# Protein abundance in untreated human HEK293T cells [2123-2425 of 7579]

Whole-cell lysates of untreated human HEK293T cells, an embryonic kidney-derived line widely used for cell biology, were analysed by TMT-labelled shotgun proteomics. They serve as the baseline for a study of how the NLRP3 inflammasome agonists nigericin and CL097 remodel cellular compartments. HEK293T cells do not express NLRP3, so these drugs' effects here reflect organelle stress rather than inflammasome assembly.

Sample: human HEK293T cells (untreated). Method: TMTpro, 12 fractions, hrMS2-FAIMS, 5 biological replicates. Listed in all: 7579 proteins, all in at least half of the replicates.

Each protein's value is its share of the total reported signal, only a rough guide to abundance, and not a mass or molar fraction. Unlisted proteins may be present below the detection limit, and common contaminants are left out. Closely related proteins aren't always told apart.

rank	gene	amount (ppm)
2123	MEPCE	110
2124	PELO	110
2125	KDM1A	110
2126	CAMSAP1	110
2127	DAXX	110
2128	SEPTIN3	110
2129	MRRF	110
2130	ECI2	110
2131	IMP4	110
2132	HAUS1	110
2133	NCKIPSD	110
2134	ARHGEF2	110
2135	IFT81	110
2136	BRAP	110
2137	SCRN1	110
2138	PPIL3	110
2139	DMD	110
2140	GUK1	110
2141	YBX1	110
2142	FBXO7	110
2143	BRD1	110
2144	KATNB1	110
2145	ELMSAN1	110
2146	WBP2	110
2147	MMS19	110
2148	ZYG11B	110
2149	ATP5F1C	110
2150	TACC1	110
2151	LACTB2	110
2152	SPAG7	100
2153	KRT18	100
2154	TAF1	100
2155	HIP1R	100
2156	SNRPE	100
2157	RAVER1	100
2158	GINS2	100
2159	EXOC2	100
2160	UBE2Z	100
2161	COPS6	100
2162	DHX38	100
2163	TK1	100
2164	PALLD	100
2165	SSBP1	100
2166	CYFIP2	100
2167	MAP9	100
2168	GNB1L	100
2169	SAR1B	100
2170	CSTF2	100
2171	MTPN	100
2172	TPMT	100
2173	FBXO30	100
2174	CDK9	100
2175	BCAS2	100
2176	CCDC22	100
2177	RAB3GAP1	100
2178	UBAP2	100
2179	PDE12	100
2180	RABGAP1L	100
2181	UBXN7	100
2182	APC	100
2183	QTRT1	100
2184	MTHFD2	100
2185	SMNDC1	100
2186	KIF1A	100
2187	DDX39A	100
2188	TMA16	100
2189	RCN2	100
2190	UPF3B	100
2191	C10orf67	100
2192	CRK	100
2193	CHEK2	100
2194	EZH2	100
2195	PTER	100
2196	N4BP1	100
2197	SUMO3	100
2198	PYM1	100
2199	SENP3	100
2200	TCEA1	100
2201	SETMAR	100
2202	VASP	100
2203	GGH	100
2204	KYAT3	100
2205	APIP	100
2206	HEBP1	100
2207	CEP63	100
2208	DDX49	100
2209	CMAS	100
2210	QRICH1	100
2211	PFDN1	100
2212	NDUFS6	100
2213	SYNGR2	100
2214	RNF25	100
2215	NSA2	100
2216	CNPY3	100
2217	DIMT1	100
2218	GAK	100
2219	ENSA	100
2220	MAGI3	100
2221	POLR3E	100
2222	PRRC1	100
2223	PTP4A1	100
2224	AIP	100
2225	KIF3B	100
2226	MRPL11	100
2227	KIF18B	100
2228	STXBP4	100
2229	CARS1	100
2230	PRKACA	100
2231	CDC16	100
2232	CCDC138	100
2233	SEC24C	100
2234	BUB1B	100
2235	CDC34	100
2236	CBL	100
2237	SYF2	100
2238	SEC61B	100
2239	ECHDC1	100
2240	KPNA6	100
2241	EGLN1	100
2242	ZNF346	100
2243	PDPK1	100
2244	TXNDC17	100
2245	SRCAP	100
2246	GNB2	100
2247	TRAPPC1	100
2248	COX6C	100
2249	FAM193B	100
2250	MRTFB	100
2251	CNOT2	100
2252	TBL1X	100
2253	NDEL1	100
2254	DTL	100
2255	PPFIBP1	100
2256	AARSD1	100
2257	CC2D1B	100
2258	RAD23A	100
2259	NT5DC3	100
2260	RABL6	100
2261	H1-0	99
2262	BRK1	99
2263	ALAD	99
2264	USP48	99
2265	PDCL	99
2266	TUT4	99
2267	LYPLAL1	99
2268	SDAD1	99
2269	HOOK1	99
2270	DLG1	99
2271	CPD	99
2272	ACP1	99
2273	TRIP10	99
2274	GMPR2	99
2275	ZNF503	99
2276	ARF6	99
2277	RELA	99
2278	SCAF4	98
2279	RHOA	98
2280	RPAP2	98
2281	SLC3A2	98
2282	ERI1	98
2283	SF3A2	98
2284	MBIP	98
2285	NELFA	98
2286	METAP1	98
2287	NUDT12	98
2288	SLAIN1	98
2289	ENY2	98
2290	AKAP13	98
2291	CXXC1	97
2292	CHCHD6	97
2293	ERH	97
2294	PAXX	97
2295	IQGAP2	97
2296	BRMS1L	97
2297	PDCD4	97
2298	TKFC	97
2299	CENPT	97
2300	YWHAQ	97
2301	RALA	97
2302	TADA3	97
2303	OS9	97
2304	PCYT2	97
2305	RIOK3	97
2306	RNGTT	97
2307	MRPL45	97
2308	ZNF451	97
2309	RIOX2	97
2310	COLGALT1	97
2311	INTS12	97
2312	BLM	97
2313	MOB4	97
2314	DDX52	97
2315	PRR14L	97
2316	ICE2	96
2317	NIN	96
2318	TNIP1	96
2319	SLC1A5	96
2320	EMSY	96
2321	ZMYM4	96
2322	BLTP3B	96
2323	C11orf98	96
2324	SIKE1	96
2325	SEPHS1	96
2326	GRK2	96
2327	WNK2	96
2328	MRPS26	96
2329	OCRL	96
2330	MAPK8	96
2331	YWHAH	96
2332	MTARC1	96
2333	EIPR1	95
2334	CYB5R3	95
2335	SHB	95
2336	GKAP1	95
2337	HAT1	95
2338	CAMK2D	95
2339	HOMER1	95
2340	NOSIP	95
2341	IPO7	95
2342	SAP130	95
2343	VCPIP1	95
2344	TOMM40	95
2345	MAGOHB	95
2346	HIBCH	95
2347	EHBP1	94
2348	SHC1	94
2349	DERA	94
2350	CCDC43	94
2351	PC	94
2352	ERLIN1	94
2353	ATG16L1	94
2354	AURKA	94
2355	SMC6	94
2356	NUCB1	94
2357	AFG2B	94
2358	PEX19	94
2359	GMDS	94
2360	SNRPGP15	94
2361	RIPK1	94
2362	TOMM22	94
2363	GYG1	94
2364	SCAMP3	94
2365	NDUFS8	94
2366	OTUD4	94
2367	SH3GLB1	94
2368	AFF4	94
2369	TOX4	93
2370	HAUS6	93
2371	RDH11	93
2372	IRGQ	93
2373	PSMG1	93
2374	POLE	93
2375	RPAIN	93
2376	LCOR	93
2377	GINS4	93
2378	RBIS	93
2379	UCHL5	93
2380	DDX20	93
2381	SNAP23	93
2382	GYS1	93
2383	COBLL1	93
2384	NDUFB3	93
2385	HLCS	93
2386	SERPINB6	93
2387	NAB2	92
2388	MAP4K5	92
2389	KIF21A	92
2390	BRCA1	92
2391	PAK3	92
2392	TAF5	92
2393	NSUN5	92
2394	WASF2	92
2395	HNRNPLL	92
2396	BRCC3	92
2397	NDUFB10	92
2398	FOCAD	92
2399	MED20	92
2400	NEURL4	92
2401	EXOC7	92
2402	NCAM1	92
2403	ANAPC1	91
2404	KLC4	91
2405	GOLGA5	91
2406	EIF4ENIF1	91
2407	RADX	91
2408	MIB1	91
2409	TBC1D15	91
2410	NSD3	91
2411	PHIP	91
2412	KNSTRN	91
2413	CDKN2A	91
2414	GLE1	91
2415	RAB6A	91
2416	AHCYL1	91
2417	NEU1	91
2418	CENPC	91
2419	PAFAH1B3	91
2420	TRMT13	91
2421	RMDN3	91
2422	FHOD1	91
2423	ECE1	91
2424	EIF4E	91
2425	VPS72	91